Metabolites identified in a cell pellet extract of the cyanobacterium Synechococcus elongatus PCC 7942

Synechococcus elongatus PCC 7942 is a unicellular freshwater cyanobacterium widely used as a model for photosynthesis and circadian rhythms. Cultured cells were pelleted, extracted and analysed by reversed-phase LC-MS/MS. This formed part of a screen for cyanobacterial ligands of the protease chymotrypsin. Compound names come from spectral library matches.

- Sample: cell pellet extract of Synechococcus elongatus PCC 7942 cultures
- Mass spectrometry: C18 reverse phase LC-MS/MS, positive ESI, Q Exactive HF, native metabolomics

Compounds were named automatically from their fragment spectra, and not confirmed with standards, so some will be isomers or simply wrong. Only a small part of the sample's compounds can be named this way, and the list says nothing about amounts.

- Biopterin
- Dihydroactinidiolide
- gamma-Glutamylmethionine
- Glu-Tyr
- Methionine

The pterin biopterin is present. So are small peptides, including Glu-Tyr and gamma-glutamylmethionine.